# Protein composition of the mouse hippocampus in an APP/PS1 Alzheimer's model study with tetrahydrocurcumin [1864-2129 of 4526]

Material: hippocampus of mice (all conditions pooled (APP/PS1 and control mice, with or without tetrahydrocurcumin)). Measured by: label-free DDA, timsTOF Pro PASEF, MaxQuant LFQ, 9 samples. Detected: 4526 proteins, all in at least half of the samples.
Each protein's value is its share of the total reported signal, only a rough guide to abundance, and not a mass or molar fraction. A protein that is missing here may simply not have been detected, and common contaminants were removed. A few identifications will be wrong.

1864. Cdh13 Cadherin-13  94 ppm
1865. Wnk2 Serine/threonine-protein kinase WNK2  94 ppm
1866. Eif3h Eukaryotic translation initiation factor 3 subunit H  93 ppm
1867. Hsd17b8 (3R)-3-hydroxyacyl-CoA dehydrogenase  93 ppm
1868. Nwd2 NACHT and WD repeat domain-containing protein 2  93 ppm
1869. Sez6l Seizure 6-like protein  93 ppm
1870. Clint1 Clathrin interactor 1  93 ppm
1871. Asap2 Arf-GAP with SH3 domain, ANK repeat and PH domain-containing protein 2  93 ppm
1872. Clptm1 Putative lipid scramblase CLPTM1  93 ppm
1873. Cdk5r2 Cyclin-dependent kinase 5 activator 2  92 ppm
1874. Cox5a Cytochrome c oxidase subunit 5A, mitochondrial  92 ppm
1875. Sarm1 NAD(+) hydrolase SARM1  92 ppm
1876. Eif3e Eukaryotic translation initiation factor 3 subunit E  92 ppm
1877. Dip2a Disco-interacting protein 2 homolog A  92 ppm
1878. Wdr54 WD repeat-containing protein 54  92 ppm
1879. Erh Enhancer of rudimentary homolog  92 ppm
1880. Acads Short-chain specific acyl-CoA dehydrogenase, mitochondrial  92 ppm
1881. Specc1 Cytospin-B  92 ppm
1882. Pde4a 3',5'-cyclic-AMP phosphodiesterase 4A  92 ppm
1883. Rab27b Ras-related protein Rab-27B  91 ppm
1884. Ptgds Prostaglandin-H2 D-isomerase  91 ppm
1885. Mcat Malonyl-CoA-acyl carrier protein transacylase, mitochondrial  91 ppm
1886. Hsd17b11 Estradiol 17-beta-dehydrogenase 11  91 ppm
1887. Nck2 Cytoplasmic protein NCK2  91 ppm
1888. Akr1e2 1,5-anhydro-D-fructose reductase  91 ppm
1889. Capza1 F-actin-capping protein subunit alpha-1  91 ppm
1890. Echdc1 Ethylmalonyl-CoA decarboxylase  90 ppm
1891. Cryzl1 Quinone oxidoreductase-like protein 1  90 ppm
1892. Eps15 Epidermal growth factor receptor substrate 15  90 ppm
1893. Dctn6 Dynactin subunit 6  90 ppm
1894. Adprh ADP-ribosylhydrolase ARH1  90 ppm
1895. Cpm Carboxypeptidase M  90 ppm
1896. Ptpre Receptor-type tyrosine-protein phosphatase epsilon  90 ppm
1897. Mical3 [F-actin]-monooxygenase MICAL3  90 ppm
1898. Cnn3 Calponin-3  90 ppm
1899. Psmd9 26S proteasome non-ATPase regulatory subunit 9  90 ppm
1900. Ddah2 Putative hydrolase DDAH2  90 ppm
1901. Smarca2 SWI/SNF-related matrix-associated actin-dependent regulator of chromatin subfamily A member 2  90 ppm
1902. Scyl2 SCY1-like protein 2  90 ppm
1903. Prkab2 5'-AMP-activated protein kinase subunit beta-2  90 ppm
1904. Impdh2 Inosine-5'-monophosphate dehydrogenase 2  90 ppm
1905. Hsdl1 Inactive hydroxysteroid dehydrogenase-like protein 1  89 ppm
1906. Adrm1 Proteasomal ubiquitin receptor ADRM1  89 ppm
1907. Ube2i SUMO-conjugating enzyme UBC9  89 ppm
1908. Ube4b Ubiquitin conjugation factor E4 B  89 ppm
1909. Tubb1 Tubulin beta-1 chain  89 ppm
1910. Mblac2 Acyl-coenzyme A thioesterase MBLAC2  89 ppm
1911. Dkc1 H/ACA ribonucleoprotein complex subunit DKC1  89 ppm
1912. G3bp1 Ras GTPase-activating protein-binding protein 1  89 ppm
1913. Ndufaf2 NADH dehydrogenase [ubiquinone] 1 alpha subcomplex assembly factor 2  89 ppm
1914. Slc32a1 Vesicular inhibitory amino acid transporter  89 ppm
1915. Hnrnph2 Heterogeneous nuclear ribonucleoprotein H2  89 ppm
1916. Cavin1 Caveolae-associated protein 1  89 ppm
1917. Suclg2 Succinate--CoA ligase [GDP-forming] subunit beta, mitochondrial  89 ppm
1918. Gsta4 Glutathione S-transferase A4  88 ppm
1919. Osbpl8 Oxysterol-binding protein-related protein 8  88 ppm
1920. Eif3m Eukaryotic translation initiation factor 3 subunit M  88 ppm
1921. Acadm Medium-chain specific acyl-CoA dehydrogenase, mitochondrial  88 ppm
1922. Omg Oligodendrocyte-myelin glycoprotein  88 ppm
1923. Gpc4 Glypican-4  88 ppm
1924. Eif4g2 Eukaryotic translation initiation factor 4 gamma 2  87 ppm
1925. Fahd1 Oxaloacetate tautomerase FAHD1, mitochondrial  87 ppm
1926. Hnrnpf Heterogeneous nuclear ribonucleoprotein F  87 ppm
1927. Enah Protein enabled homolog  87 ppm
1928. Slc30a3 Probable proton-coupled zinc antiporter SLC30A3  87 ppm
1929. Nectin1 Nectin-1  87 ppm
1930. Ethe1 Persulfide dioxygenase ETHE1, mitochondrial  87 ppm
1931. Chp1 Calcineurin B homologous protein 1  87 ppm
1932. Erlec1 Endoplasmic reticulum lectin 1  87 ppm
1933. Ncln BOS complex subunit NCLN  87 ppm
1934. Kif3b Kinesin-like protein KIF3B  86 ppm
1935. Strip1 Striatin-interacting protein 1  86 ppm
1936. Acadsb Short/branched chain specific acyl-CoA dehydrogenase, mitochondrial  86 ppm
1937. Cnpy2 Protein canopy homolog 2  86 ppm
1938. Arhgef12 Rho guanine nucleotide exchange factor 12  86 ppm
1939. Eci2 Enoyl-CoA delta isomerase 2  86 ppm
1940. Dynlrb1 Dynein light chain roadblock-type 1  86 ppm
1941. Shmt2 Serine hydroxymethyltransferase, mitochondrial  86 ppm
1942. Micu1 Calcium uptake protein 1, mitochondrial  86 ppm
1943. Timm50 Mitochondrial import inner membrane translocase subunit TIM50  86 ppm
1944. Acp1 Low molecular weight phosphotyrosine protein phosphatase  85 ppm
1945. Thrap3 Thyroid hormone receptor-associated protein 3  85 ppm
1946. Brinp1 BMP/retinoic acid-inducible neural-specific protein 1  85 ppm
1947. Acsl4 Long-chain-fatty-acid--CoA ligase 4  85 ppm
1948. Rab35 Ras-related protein Rab-35  85 ppm
1949. Uchl1 Ubiquitin carboxyl-terminal hydrolase isozyme L1  85 ppm
1950. Hadh Hydroxyacyl-coenzyme A dehydrogenase, mitochondrial  85 ppm
1951. Ranbp1 Ran-specific GTPase-activating protein  85 ppm
1952. Rpl23a Large ribosomal subunit protein uL23  85 ppm
1953. Rpl18 Large ribosomal subunit protein eL18  85 ppm
1954. Acss2 Acetyl-coenzyme A synthetase, cytoplasmic  85 ppm
1955. Fkbp3 Peptidyl-prolyl cis-trans isomerase FKBP3  85 ppm
1956. Dhrs1 Dehydrogenase/reductase SDR family member 1  84 ppm
1957. Cox5b Cytochrome c oxidase subunit 5B, mitochondrial  84 ppm
1958. Fah Fumarylacetoacetase  84 ppm
1959. Eif4e Eukaryotic translation initiation factor 4E  84 ppm
1960. Gpx4 Phospholipid hydroperoxide glutathione peroxidase GPX4  84 ppm
1961. Lrrc8a Volume-regulated anion channel subunit LRRC8A  84 ppm
1962. Copz1 Coatomer subunit zeta-1  84 ppm
1963. Wdr81 WD repeat-containing protein 81  84 ppm
1964. Fis1 Mitochondrial fission 1 protein  84 ppm
1965. Copg2 Coatomer subunit gamma-2  84 ppm
1966. Cd82 CD82 antigen  83 ppm
1967. Sirt5 NAD-dependent protein deacylase sirtuin-5, mitochondrial  83 ppm
1968. Elmod1 ELMO domain-containing protein 1  83 ppm
1969. Daam1 Disheveled-associated activator of morphogenesis 1  83 ppm
1970. Rhot2 Mitochondrial Rho GTPase 2  83 ppm
1971. Ndufa2 NADH dehydrogenase [ubiquinone] 1 alpha subcomplex subunit 2  83 ppm
1972. Cars1 Cysteine--tRNA ligase, cytoplasmic  83 ppm
1973. Slc6a7 Sodium-dependent proline transporter  83 ppm
1974. Ccdc22 Coiled-coil domain-containing protein 22  83 ppm
1975. Hook3 Protein Hook homolog 3  83 ppm
1976. Agpat3 1-acyl-sn-glycerol-3-phosphate acyltransferase gamma  83 ppm
1977. Elavl4 ELAV-like protein 4  83 ppm
1978. Ptpn9 Tyrosine-protein phosphatase non-receptor type 9  83 ppm
1979. Mtmr2 Phosphatidylinositol-3,5-bisphosphate 3-phosphatase MTMR2  83 ppm
1980. Adk Adenosine kinase  83 ppm
1981. Homer2 Homer protein homolog 2  83 ppm
1982. Cuta Protein CutA  83 ppm
1983. Nipsnap3b Protein NipSnap homolog 3B  83 ppm
1984. Pip5k1a Phosphatidylinositol 4-phosphate 5-kinase type-1 alpha  83 ppm
1985. Rab24 Ras-related protein Rab-24  83 ppm
1986. Suox Sulfite oxidase, mitochondrial  83 ppm
1987. Puf60 Poly(U)-binding-splicing factor PUF60  82 ppm
1988. Rpl6 Large ribosomal subunit protein eL6  82 ppm
1989. Slc25a51 Mitochondrial nicotinamide adenine dinucleotide transporter SLC25A51  82 ppm
1990. Slc9a1 Sodium/hydrogen exchanger 1  82 ppm
1991. Ddi2 Protein DDI1 homolog 2  82 ppm
1992. Trnt1 CCA tRNA nucleotidyltransferase 1, mitochondrial  82 ppm
1993. Rin1 Ras and Rab interactor 1  82 ppm
1994. Dis3l2 DIS3-like exonuclease 2  82 ppm
1995. Sel1l Protein sel-1 homolog 1  82 ppm
1996. Rps15a Small ribosomal subunit protein uS8  82 ppm
1997. Pcbp3 Poly(rC)-binding protein 3  81 ppm
1998. Syap1 Synapse-associated protein 1  81 ppm
1999. Vps11 Vacuolar protein sorting-associated protein 11 homolog  81 ppm
2000. Gmpr GMP reductase 1  81 ppm
2001. Elp1 Elongator complex protein 1  81 ppm
2002. Brk1 Protein BRICK1  81 ppm
2003. Arl15 ADP-ribosylation factor-like protein 15  81 ppm
2004. Asphd2 Aspartate beta-hydroxylase domain-containing protein 2  81 ppm
2005. Nop58 Nucleolar protein 58  81 ppm
2006. Bcas1 Breast carcinoma-amplified sequence 1 homolog  81 ppm
2007. Dmd Dystrophin  81 ppm
2008. Iqsec3 IQ motif and SEC7 domain-containing protein 3  81 ppm
2009. Uba3 NEDD8-activating enzyme E1 catalytic subunit  80 ppm
2010. Kgd4 Alpha-ketoglutarate dehydrogenase component 4  80 ppm
2011. Fga Fibrinogen alpha chain  80 ppm
2012. Ttc19 Tetratricopeptide repeat protein 19, mitochondrial  80 ppm
2013. Cluh Clustered mitochondria protein homolog  80 ppm
2014. F8a1 40-kDa huntingtin-associated protein  80 ppm
2015. Ube3c Ubiquitin-protein ligase E3C  80 ppm
2016. Zmpste24 CAAX prenyl protease 1 homolog  80 ppm
2017. Armc6 Armadillo repeat-containing protein 6  80 ppm
2018. Kctd4 BTB/POZ domain-containing protein KCTD4  80 ppm
2019. Pgs1 CDP-diacylglycerol--glycerol-3-phosphate 3-phosphatidyltransferase, mitochondrial  80 ppm
2020. Tanc1 Protein TANC1  80 ppm
2021. Dctn3 Dynactin subunit 3  80 ppm
2022. Cope Coatomer subunit epsilon  79 ppm
2023. Mprip Myosin phosphatase Rho-interacting protein  79 ppm
2024. Unk RING finger protein unkempt homolog  79 ppm
2025. Plppr2 Phospholipid phosphatase-related protein type 2  79 ppm
2026. Heatr5b HEAT repeat-containing protein 5B  79 ppm
2027. Pycr2 Pyrroline-5-carboxylate reductase 2  79 ppm
2028. Gabarapl2 Gamma-aminobutyric acid receptor-associated protein-like 2  79 ppm
2029. Timm10 Mitochondrial import inner membrane translocase subunit Tim10  79 ppm
2030. Dgke Diacylglycerol kinase epsilon  79 ppm
2031. Kpna1 Importin subunit alpha-5  79 ppm
2032. Cacnb3 Voltage-dependent L-type calcium channel subunit beta-3  79 ppm
2033. Smpd3 Sphingomyelin phosphodiesterase 3  79 ppm
2034. Mlst8 Target of rapamycin complex subunit LST8  78 ppm
2035. Ddhd2 Triacylglycerol hydrolase DDHD2  78 ppm
2036. Picalm Phosphatidylinositol-binding clathrin assembly protein  78 ppm
2037. Anxa2 Annexin A2  78 ppm
2038. Srp68 Signal recognition particle subunit SRP68  78 ppm
2039. Acot11 Acyl-coenzyme A thioesterase 11  78 ppm
2040. Armc8 Armadillo repeat-containing protein 8  78 ppm
2041. Pon2 Serum paraoxonase/arylesterase 2  78 ppm
2042. Bag5 BAG family molecular chaperone regulator 5  78 ppm
2043. Rasgrp1 RAS guanyl-releasing protein 1  78 ppm
2044. Clybl Citramalyl-CoA lyase, mitochondrial  78 ppm
2045. Agfg2 Arf-GAP domain and FG repeat-containing protein 2  78 ppm
2046. Inf2 Inverted formin-2  78 ppm
2047. Stx12 Syntaxin-12  77 ppm
2048. Usp47 Ubiquitin carboxyl-terminal hydrolase 47  77 ppm
2049. Mtap S-methyl-5'-thioadenosine phosphorylase  77 ppm
2050. Oscp1 Protein OSCP1  77 ppm
2051. Dock10 Dedicator of cytokinesis protein 10  77 ppm
2052. Apbb1 Amyloid beta precursor protein binding family B member 1  77 ppm
2053. Tars3 Threonine--tRNA ligase 2, cytoplasmic  77 ppm
2054. Psmd8 26S proteasome non-ATPase regulatory subunit 8  77 ppm
2055. Acox1 Peroxisomal acyl-coenzyme A oxidase 1  77 ppm
2056. Sub1 Activated RNA polymerase II transcriptional coactivator p15  77 ppm
2057. Hsd17b12 Very-long-chain 3-oxoacyl-CoA reductase  77 ppm
2058. Naa15 N-alpha-acetyltransferase 15, NatA auxiliary subunit  77 ppm
2059. Lrrfip1 Leucine-rich repeat flightless-interacting protein 1  77 ppm
2060. Sae1 SUMO-activating enzyme subunit 1  77 ppm
2061. Metap2 Methionine aminopeptidase 2  76 ppm
2062. Ralb Ras-related protein Ral-B  76 ppm
2063. Mtarc2 Mitochondrial amidoxime reducing component 2  76 ppm
2064. Ppp2r2d Serine/threonine-protein phosphatase 2A 55 kDa regulatory subunit B delta isoform  76 ppm
2065. Chd4 Chromodomain-helicase-DNA-binding protein 4  76 ppm
2066. Mvb12b Multivesicular body subunit 12B  76 ppm
2067. Traf3 TNF receptor-associated factor 3  76 ppm
2068. Lman1 Protein ERGIC-53  76 ppm
2069. Zzef1 Zinc finger ZZ-type and EF-hand domain-containing protein 1  76 ppm
2070. Smarcc2 SWI/SNF complex subunit SMARCC2  76 ppm
2071. Slc2a13 Proton myo-inositol cotransporter  75 ppm
2072. Nup160 Nuclear pore complex protein Nup160  75 ppm
2073. Snu13 NHP2-like protein 1  75 ppm
2074. Sec23ip SEC23-interacting protein  75 ppm
2075. Srpk2 SRSF protein kinase 2  75 ppm
2076. Vbp1 Prefoldin subunit 3  75 ppm
2077. Ap1g1 AP-1 complex subunit gamma-1  75 ppm
2078. Clpb Mitochondrial disaggregase  75 ppm
2079. Rps24 Small ribosomal subunit protein eS24  75 ppm
2080. Arhgap32 Rho GTPase-activating protein 32  75 ppm
2081. Sec23b Protein transport protein Sec23B  75 ppm
2082. Cbx5 Chromobox protein homolog 5  75 ppm
2083. Rbp1 Retinol-binding protein 1  75 ppm
2084. Ccdc177 Coiled-coil domain-containing protein 177  75 ppm
2085. Pnkd Probable thioesterase PNKD  75 ppm
2086. Syt12 Synaptotagmin-12  74 ppm
2087. Plcxd3 PI-PLC X domain-containing protein 3  74 ppm
2088. Snx12 Sorting nexin-12  74 ppm
2089. Gstk1 Glutathione S-transferase kappa 1  74 ppm
2090. Kit Mast/stem cell growth factor receptor Kit  74 ppm
2091. Pex19 Peroxisomal biogenesis factor 19  74 ppm
2092. Agap1 Arf-GAP with GTPase, ANK repeat and PH domain-containing protein 1  74 ppm
2093. Pitpnb Phosphatidylinositol transfer protein beta isoform  74 ppm
2094. Sphkap A-kinase anchor protein SPHKAP  74 ppm
2095. Auh Methylglutaconyl-CoA hydratase, mitochondrial  74 ppm
2096. Mras Ras-related protein M-Ras  74 ppm
2097. Chid1 Chitinase domain-containing protein 1  74 ppm
2098. Drg2 Developmentally-regulated GTP-binding protein 2  74 ppm
2099. Washc5 WASH complex subunit 5  74 ppm
2100. Alyref THO complex subunit 4  73 ppm
2101. Eif5b Eukaryotic translation initiation factor 5B  73 ppm
2102. Ptprn Receptor-type tyrosine-protein phosphatase-like N  73 ppm
2103. Blmh Bleomycin hydrolase  73 ppm
2104. Hddc2 5'-deoxynucleotidase HDDC2  73 ppm
2105. Gnpda2 Glucosamine-6-phosphate deaminase 2  73 ppm
2106. Anp32e Acidic leucine-rich nuclear phosphoprotein 32 family member E  73 ppm
2107. Lypla1 Acyl-protein thioesterase 1  73 ppm
2108. Ptk2 Focal adhesion kinase 1  72 ppm
2109. Rps9 Small ribosomal subunit protein uS4  72 ppm
2110. Agpat1 1-acyl-sn-glycerol-3-phosphate acyltransferase alpha  72 ppm
2111. Comtd1 Catechol O-methyltransferase domain-containing protein 1  72 ppm
2112. Cops8 COP9 signalosome complex subunit 8  72 ppm
2113. Uqcrq Cytochrome b-c1 complex subunit 8  72 ppm
2114. Nudt11/Nudt10 Diphosphoinositol polyphosphate phosphohydrolase 3-beta  72 ppm
2115. Itfg1 T-cell immunomodulatory protein  72 ppm
2116. Rab5b Ras-related protein Rab-5B  72 ppm
2117. Slc4a7 Sodium bicarbonate cotransporter 3  72 ppm
2118. Sqstm1 Sequestosome-1  72 ppm
2119. Wdr11 WD repeat-containing protein 11  72 ppm
2120. Capn1 Calpain-1 catalytic subunit  72 ppm
2121. Rab23 Ras-related protein Rab-23  72 ppm
2122. Seh1l Nucleoporin SEH1  72 ppm
2123. Ubr1 E3 ubiquitin-protein ligase UBR1  71 ppm
2124. Nit1 Deaminated glutathione amidase  71 ppm
2125. Qars1 Glutamine--tRNA ligase  71 ppm
2126. Actl6b Actin-like protein 6B  71 ppm
2127. Ide Insulin-degrading enzyme  71 ppm
2128. Kifap3 Kinesin-associated protein 3  71 ppm
2129. Ddx42 ATP-dependent RNA helicase DDX42  71 ppm